Homo sapiens IER5 – Immediate early response gene 5 protein

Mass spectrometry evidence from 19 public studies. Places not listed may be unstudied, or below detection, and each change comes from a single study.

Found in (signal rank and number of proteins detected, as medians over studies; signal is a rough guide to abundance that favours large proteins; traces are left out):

iPSC-derived macrophages	rank 2000 of 5300 (1 study)
iPSC-derived dopaminergic neurons	rank 2800 of 8800 (1 study)
prostate cancer cells	rank 4100 of 9600 (1 study)
placenta barrier model	rank 3800 of 7000 (1 study)
HEK293 Flp-In cells	rank 5300 of 8400 (1 study)
HT-1080 cells	rank 6000 of 8900 (1 study)

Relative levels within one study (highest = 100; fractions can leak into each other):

CCRF-HSB-2 cells 100, CCRF-SB cells 75, MOLT-17 cells 72, Kasumi-2 cells 62, down to KARPAS-45 cells 13

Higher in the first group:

EBV infection (2 days) vs uninfected, in primary B cells isolated from human peripheral blood and cultured: 2.5x (n=3)
EBV infection (4 days) vs uninfected, in primary B cells isolated from human peripheral blood and cultured: 2.6x (n=3)
EBV infection (7 days) vs uninfected, in primary B cells isolated from human peripheral blood and cultured: 3x (n=3)
EBV infection (14 days) vs uninfected, in primary B cells isolated from human peripheral blood and cultured: 2.2x (n=3)
MG132 (20 µM, 4 h) vs untreated, in human HEK293 Flp-In T-REx cells expressing PSMA4-miniTurbo: 12x (n=4)
MG132 vs DMSO in complete medium, in human HEK293T cells: 6.8x (n=4)
elesclomol with CuCl2 vs vehicle (DMSO), in human HT-1080 fibrosarcoma cells: 4.8x (n=3)
10 mM FAC with copper vs untreated, in human Huh7 hepatoma cells: quantified only in 10 mM Cu-FAC (n=4)
8 uM Bortezomib (4 h) vs untreated, proliferative cells, in human IMR90 lung fibroblasts: 8.4x (n=4)
8 uM Bortezomib (4 h) vs untreated, senescent cells, in human IMR90 lung fibroblasts: 11x (n=4)
erdafitinib-resistant vs parental, in human JMSU1 bladder cancer cells: 1.6x (n=3)
WEHI-092 (10 µM, 24 h) vs DMSO, in human MiaPaCa-2 pancreatic cancer cells: 1.8x (n=5)
PS-341 (bortezomib, 24 h) vs untreated, in naive T cells from human blood, rested in culture for 24 h: quantified only in Naive PS-341 (n=3)

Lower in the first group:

serum starvation (0.01% FBS, 1 day) vs complete medium, in proliferative early-passage human IMR90 lung fibroblasts: 1.6x (n=3)
replicative senescence vs proliferative, in human IMR90 lung fibroblasts: 1.5x (n=4)
IFN-γ (24 h) vs no IFN-γ, both with negative control siRNA, in human NCI-H1944 lung adenocarcinoma cells: 1.4x (n=3)

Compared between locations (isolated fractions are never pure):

isolated cerebral vessels vs bulk cortical tissue, in cortical brain tissue of healthy adult humans: 2x lower (n=4)
ductal organoids vs exocrine tissue, in Homo sapiens: quantified only in Ductal organoids (n=2)

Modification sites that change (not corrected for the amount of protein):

S105 phosphorylation (Q5VY09): USP7 inhibitor (4 h) vs untreated, in human retinal pigment epithelial cells: 1.4x higher (n=2)
S105 phosphorylation (Q5VY09): okadaic acid vs untreated, in human retinal pigment epithelial cells: 2.5x higher (n=3)
S106 phosphorylation (Q5VY09): USP7 inhibitor (4 h) vs untreated, in human retinal pigment epithelial cells: 1.4x higher (n=2)
S106 phosphorylation (Q5VY09): okadaic acid vs untreated, in human retinal pigment epithelial cells: 2.8x higher (n=3)